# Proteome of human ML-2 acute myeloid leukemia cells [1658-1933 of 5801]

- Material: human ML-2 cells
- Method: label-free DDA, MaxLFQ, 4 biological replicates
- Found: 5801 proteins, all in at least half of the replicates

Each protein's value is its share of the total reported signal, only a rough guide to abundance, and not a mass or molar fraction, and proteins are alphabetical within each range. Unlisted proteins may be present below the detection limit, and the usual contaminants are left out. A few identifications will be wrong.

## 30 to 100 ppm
- AAAS (Aladin)
- AARS2 (Alanine--tRNA ligase, mitochondrial)
- ABCB10 (ATP-binding cassette sub-family B member 10, mitochondrial)
- ACAP2 (Arf-GAP with coiled-coil, ANK repeat and PH domain-containing protein 2)
- ACBD3 (Golgi resident protein GCP60)
- ACO1 (Cytoplasmic aconitate hydratase)
- ACOX1 (Peroxisomal acyl-coenzyme A oxidase 1)
- ACTR1A (Alpha-centractin)
- ADA2 (Adenosine deaminase 2)
- AHCYL1 (S-adenosylhomocysteine hydrolase-like protein 1)
- AIF1 (Allograft inflammatory factor 1)
- ALDH6A1 (Methylmalonate-semialdehyde/malonate-semialdehyde dehydrogenase [acylating], mitochondrial)
- ARFGAP2 (ADP-ribosylation factor GTPase-activating protein 2)
- ARHGAP15 (Rho GTPase-activating protein 15)
- ARHGEF7 (Rho guanine nucleotide exchange factor 7)
- ARID2 (AT-rich interactive domain-containing protein 2)
- ARMC6 (Armadillo repeat-containing protein 6)
- ASF1B (Histone chaperone ASF1B)
- ASH2L (Set1/Ash2 histone methyltransferase complex subunit ASH2)
- ASMTL (Probable bifunctional dTTP/UTP pyrophosphatase/methyltransferase protein)
- ATAD1 (Outer mitochondrial transmembrane helix translocase)
- ATP6V1G1 (V-type proton ATPase subunit G 1)
- BAG2 (BAG family molecular chaperone regulator 2)
- BIRC6 (Dual E2 ubiquitin-conjugating enzyme/E3 ubiquitin-protein ligase BIRC6)
- BOD1L1 (Biorientation of chromosomes in cell division protein 1-like 1)
- BRAT1 (Integrator complex assembly factor BRAT1)
- BST1 (ADP-ribosyl cyclase/cyclic ADP-ribose hydrolase 2)
- BST2 (Bone marrow stromal antigen 2)
- C9orf78 (Splicing factor C9orf78)
- CASP1 (Caspase-1)
- CASP2 (Caspase-2)
- CCDC22 (Coiled-coil domain-containing protein 22)
- CCDC47 (PAT complex subunit CCDC47)
- CD81 (CD81 antigen)
- CD82 (CD82 antigen)
- CDC40 (Pre-mRNA-processing factor 17)
- CDC73 (Parafibromin)
- CDK12 (Cyclin-dependent kinase 12)
- CDK5RAP3 (CDK5 regulatory subunit-associated protein 3)
- CDKN2AIP (CDKN2A-interacting protein)
- CDV3 (Protein CDV3 homolog)
- CEP170 (Centrosomal protein of 170 kDa)
- CHMP1A (Charged multivesicular body protein 1a)
- CKAP2 (Cytoskeleton-associated protein 2)
- CLPP (ATP-dependent Clp protease proteolytic subunit, mitochondrial)
- COX17 (Cytochrome c oxidase copper chaperone)
- COX7C (Cytochrome c oxidase subunit 7C, mitochondrial)
- CRIP1 (Cysteine-rich protein 1)
- CRKL (Crk-like protein)
- CSRP1 (Cysteine and glycine-rich protein 1)
- CTNNBL1 (Beta-catenin-like protein 1)
- CTR9 (RNA polymerase-associated protein CTR9 homolog)
- CUL2 (Cullin-2)
- CWC27 (Spliceosome-associated protein CWC27 homolog)
- CYB5A (Cytochrome b5)
- DAP3 (Small ribosomal subunit protein mS29)
- DCK (Deoxycytidine kinase)
- DDX50 (ATP-dependent RNA helicase DDX50)
- DDX54 (ATP-dependent RNA helicase DDX54)
- DDX56 (Probable ATP-dependent RNA helicase DDX56)
- DHX36 (ATP-dependent DNA/RNA helicase DHX36)
- DIABLO (Diablo IAP-binding mitochondrial protein)
- DIAPH2 (Protein diaphanous homolog 2)
- DMXL2 (DmX-like protein 2)
- DNAJA3 (DnaJ homolog subfamily A member 3, mitochondrial)
- DNAJC13 (DnaJ homolog subfamily C member 13)
- DNAJC2 (DnaJ homolog subfamily C member 2)
- DNAJC9 (DnaJ homolog subfamily C member 9)
- DNTTIP2 (Deoxynucleotidyltransferase terminal-interacting protein 2)
- DPM1 (Dolichol-phosphate mannosyltransferase subunit 1)
- ECHDC1 (Ethylmalonyl-CoA decarboxylase)
- EEF1E1 (Eukaryotic translation elongation factor 1 epsilon-1)
- EIF2AK2 (Interferon-induced, double-stranded RNA-activated protein kinase)
- EPS15 (Epidermal growth factor receptor substrate 15)
- ERAP1 (Endoplasmic reticulum aminopeptidase 1)
- FAF1 (FAS-associated factor 1)
- FANCD2 (Fanconi anemia group D2 protein)
- FES (Tyrosine-protein kinase Fes/Fps)
- FKBP15 (FK506-binding protein 15)
- FKBP1A (Peptidyl-prolyl cis-trans isomerase FKBP1A)
- FKBP2 (Peptidyl-prolyl cis-trans isomerase FKBP2)
- FRYL (Protein furry homolog-like)
- GAA (Lysosomal alpha-glucosidase)
- GAR1 (H/ACA ribonucleoprotein complex subunit 1)
- GATAD2A (Transcriptional repressor p66-alpha)
- GLYR1 (Cytokine-like nuclear factor N-PAC)
- GNB2 (Guanine nucleotide-binding protein G(I)/G(S)/G(T) subunit beta-2)
- GNL2 (Nucleolar GTP-binding protein 2)
- GOLPH3 (Golgi phosphoprotein 3)
- GPD1L (Glycerol-3-phosphate dehydrogenase 1-like protein)
- GRIPAP1 (GRIP1-associated protein 1)
- GRSF1 (G-rich sequence factor 1)
- GTF3C4 (General transcription factor 3C polypeptide 4)
- H2AX (Histone H2AX)
- HDHD5 (Haloacid dehalogenase-like hydrolase domain-containing 5)
- HGH1 (Protein HGH1 homolog)
- HIBADH (3-hydroxyisobutyrate dehydrogenase, mitochondrial)
- HIBCH (3-hydroxyisobutyryl-CoA hydrolase, mitochondrial)
- HINT2 (Adenosine 5'-monophosphoramidase HINT2)
- IDH3G (Isocitrate dehydrogenase [NAD] subunit gamma, mitochondrial)
- IGF2BP3 (Insulin-like growth factor 2 mRNA-binding protein 3)
- IMPDH1 (Inosine-5'-monophosphate dehydrogenase 1)
- INTS1 (Integrator complex subunit 1)
- INTS3 (Integrator complex subunit 3)
- IRAK4 (Interleukin-1 receptor-associated kinase 4)
- JPT2 (Jupiter microtubule associated homolog 2)
- KIF2A (Kinesin-like protein KIF2A)
- KIF4A (Chromosome-associated kinesin KIF4A)
- LAMTOR5 (Ragulator complex protein LAMTOR5)
- LARP7 (La-related protein 7)
- LIMS1 (LIM and senescent cell antigen-like-containing domain protein 1)
- LNPEP (Leucyl-cystinyl aminopeptidase)
- LRCH4 (Leucine-rich repeat and calponin homology domain-containing protein 4)
- LSS (Lanosterol synthase)
- LYPLA2 (Acyl-protein thioesterase 2)
- MAP2K1 (Dual specificity mitogen-activated protein kinase kinase 1)
- MAPKAPK2 (MAP kinase-activated protein kinase 2)
- MCCC1 (Methylcrotonoyl-CoA carboxylase subunit alpha, mitochondrial)
- MEMO1 (Protein MEMO1)
- MEPCE (7SK snRNA methylphosphate capping enzyme)
- MIA2 (Melanoma inhibitory activity protein 2)
- MIPEP (Mitochondrial intermediate peptidase)
- MOB1A (MOB kinase activator 1A)
- MPP1 (55 kDa erythrocyte membrane protein)
- MRC2 (C-type mannose receptor 2)
- MRPL38 (Large ribosomal subunit protein mL38)
- MRPS22 (Small ribosomal subunit protein mS22)
- MRPS27 (Small ribosomal subunit protein mS27)
- MRPS31 (Small ribosomal subunit protein mS31)
- MRTO4 (mRNA turnover protein 4 homolog)
- MTOR (Serine/threonine-protein kinase mTOR)
- MTX2 (Metaxin-2)
- MYG1 (MYG1 exonuclease)
- NAA50 (N-alpha-acetyltransferase 50)
- NAE1 (NEDD8-activating enzyme E1 regulatory subunit)
- NCSTN (Nicastrin)
- NDE1 (Nuclear distribution protein nudE homolog 1)
- NDUFA4 (Cytochrome c oxidase subunit NDUFA4)
- NDUFA5 (NADH dehydrogenase [ubiquinone] 1 alpha subcomplex subunit 5)
- NDUFA8 (NADH dehydrogenase [ubiquinone] 1 alpha subcomplex subunit 8)
- NDUFS2 (NADH dehydrogenase [ubiquinone] iron-sulfur protein 2, mitochondrial)
- NELFA (Negative elongation factor A)
- NHERF1 (Na(+)/H(+) exchange regulatory cofactor NHE-RF1)
- NHP2 (H/ACA ribonucleoprotein complex subunit 2)
- NIP7 (60S ribosome subunit biogenesis protein NIP7 homolog)
- NIPBL (Nipped-B-like protein)
- NIPSNAP2 (Protein NipSnap homolog 2)
- NKRF (NF-kappa-B-repressing factor)
- NOC3L (Nucleolar complex protein 3 homolog)
- NSFL1C (NSFL1 cofactor p47)
- NSUN5 (28S rRNA (cytosine-C(5))-methyltransferase)
- NT5C2 (Cytosolic purine 5'-nucleotidase)
- NUP188 (Nucleoporin NUP188)
- NUP43 (Nucleoporin Nup43)
- NUP88 (Nuclear pore complex protein Nup88)
- PARN (Poly(A)-specific ribonuclease PARN)
- PAXX (Protein PAXX)
- PCID2 (PCI domain-containing protein 2)
- PCYT2 (Ethanolamine-phosphate cytidylyltransferase)
- PDAP1 (28 kDa heat- and acid-stable phosphoprotein)
- PDCD10 (Programmed cell death protein 10)
- PDCD5 (Programmed cell death protein 5)
- PEPD (Xaa-Pro dipeptidase)
- PFKM (ATP-dependent 6-phosphofructokinase, muscle type)
- PGP (Glycerol-3-phosphate phosphatase)
- PGRMC2 (Membrane-associated progesterone receptor component 2)
- PHKB (Phosphorylase b kinase regulatory subunit beta)
- PHPT1 (14 kDa phosphohistidine phosphatase)
- PICALM (Phosphatidylinositol-binding clathrin assembly protein)
- PIK3CG (Phosphatidylinositol 4,5-bisphosphate 3-kinase catalytic subunit gamma isoform)
- PKN1 (Serine/threonine-protein kinase N1)
- PLOD3 (Multifunctional procollagen lysine hydroxylase and glycosyltransferase LH3)
- POFUT1 (GDP-fucose protein O-fucosyltransferase 1)
- POGLUT3 (Protein O-glucosyltransferase 3)
- POLR2H (DNA-directed RNA polymerases I, II, and III subunit RPABC3)
- POP1 (Ribonucleases P/MRP protein subunit POP1)
- PPP1CB (Serine/threonine-protein phosphatase PP1-beta catalytic subunit)
- PPP3R1 (Calcineurin subunit B type 1)
- PREB (Guanine nucleotide-exchange factor SEC12)
- PRIM1 (DNA primase small subunit)
- PRKACB (cAMP-dependent protein kinase catalytic subunit beta)
- PRRC2A (Protein PRRC2A)
- PSMB3 (Proteasome subunit beta type-3)
- PSMB4 (Proteasome subunit beta type-4)
- PSMD10 (26S proteasome non-ATPase regulatory subunit 10)
- PTBP3 (Polypyrimidine tract-binding protein 3)
- PTPN1 (Tyrosine-protein phosphatase non-receptor type 1)
- PTPN12 (Tyrosine-protein phosphatase non-receptor type 12)
- PTPN7 (Tyrosine-protein phosphatase non-receptor type 7)
- PWP1 (Periodic tryptophan protein 1 homolog)
- PYM1 (Partner of Y14 and mago)
- RAB11FIP1 (Rab11 family-interacting protein 1)
- RAB1B (Ras-related protein Rab-1B)
- RAB44 (Ras-related protein Rab-44)
- RAE1 (mRNA export factor RAE1)
- RBM15 (RNA-binding protein 15)
- RBM17 (Splicing factor 45)
- RBM26 (RNA-binding protein 26)
- RCN1 (Reticulocalbin-1)
- RCOR1 (REST corepressor 1)
- RCSD1 (CapZ-interacting protein)
- RELA (RELA protein)
- RO60 (RNA-binding protein RO60)
- RPL35 (Large ribosomal subunit protein uL29)
- RPL37A (Ribosomal protein L37a)
- RRS1 (Ribosome biogenesis regulatory protein homolog)
- RTF1 (RNA polymerase-associated protein RTF1 homolog)
- RTTN (Rotatin)
- SCAF11 (Protein SCAF11)
- SCAF4 (SR-related and CTD-associated factor 4)
- SCAMP1 (Secretory carrier-associated membrane protein 1)
- SCFD1 (Sec1 family domain-containing protein 1)
- SCPEP1 (Retinoid-inducible serine carboxypeptidase)
- SDCBP (Syntenin-1)
- SDHB (Succinate dehydrogenase [ubiquinone] iron-sulfur subunit, mitochondrial)
- SEC11A (Signal peptidase complex catalytic subunit SEC11A)
- SEC23A (Protein transport protein Sec23A)
- SEC24D (Protein transport protein Sec24D)
- SEL1L (Protein sel-1 homolog 1)
- SELPLG (P-selectin glycoprotein ligand 1)
- SERPINB6 (Serpin B6)
- SETX (Probable helicase senataxin)
- SH3GLB1 (Endophilin-B1)
- SIRPA (Tyrosine-protein phosphatase non-receptor type substrate 1)
- SKIC2 (Superkiller complex protein 2)
- SKIC3 (Superkiller complex protein 3)
- SLC16A1 (Monocarboxylate transporter 1)
- SMARCE1 (SWI/SNF-related matrix-associated actin-dependent regulator of chromatin subfamily E member 1)
- SMPD4 (Sphingomyelin phosphodiesterase 4)
- SNRPE (Small nuclear ribonucleoprotein E)
- SNX5 (Sorting nexin-5)
- SNX6 (Sorting nexin-6)
- SOD2 (Superoxide dismutase [Mn], mitochondrial)
- SRPK1 (SRSF protein kinase 1)
- STAT2 (Signal transducer and activator of transcription 2)
- STAT3 (Signal transducer and activator of transcription 3)
- STAT6 (Signal transducer and activator of transcription 6)
- STK4 (Serine/threonine-protein kinase 4)
- SUMO3 (Small ubiquitin-related modifier 3)
- TASOR (Protein TASOR)
- TBC1D5 (TBC1 domain family member 5)
- TBCE (Tubulin-specific chaperone E)
- TELO2 (Telomere length regulation protein TEL2 homolog)
- THOC1 (THO complex subunit 1)
- THOC3 (THO complex subunit 3)
- THOC5 (THO complex subunit 5)
- THOC7 (THO complex subunit 7)
- TIMELESS (Protein timeless homolog)
- TIMM13 (Mitochondrial import inner membrane translocase subunit Tim13)
- TLN2 (Talin-2)
- TMCO1 (Calcium load-activated calcium channel)
- TP53BP1 (TP53-binding protein 1)
- TPD52L2 (Tumor protein D54)
- TRIM21 (E3 ubiquitin-protein ligase TRIM21)
- TRIP12 (E3 ubiquitin-protein ligase TRIP12)
- TRIR (Telomerase RNA component interacting RNase)
- TUBA1C (Tubulin alpha-1C chain)
- TUBGCP3 (Gamma-tubulin complex component 3)
- UBA3 (NEDD8-activating enzyme E1 catalytic subunit)
- UBL5 (Ubiquitin-like protein 5)
- UBR5 (E3 ubiquitin-protein ligase UBR5)
- UBR7 (Putative E3 ubiquitin-protein ligase UBR7)
- UCHL5 (Ubiquitin carboxyl-terminal hydrolase)
- UTP14A (U3 small nucleolar RNA-associated protein 14 homolog A)
- VTA1 (Vacuolar protein sorting-associated protein VTA1 homolog)
- WASHC2A (WASH complex subunit 2A)
- WASHC4 (WASH complex subunit 4)
- WDR3 (WD repeat-containing protein 3)
- WDR77 (Methylosome protein WDR77)
- XPO4 (Exportin-4)
- XRCC1 (DNA repair protein XRCC1)
- YARS2 (Tyrosine--tRNA ligase, mitochondrial)
- ZC3H11A (Zinc finger CCCH domain-containing protein 11A)
- ZC3H18 (Zinc finger CCCH domain-containing protein 18)
- ZMPSTE24 (CAAX prenyl protease 1 homolog)
- ZMYM3 (Zinc finger MYM-type protein 3)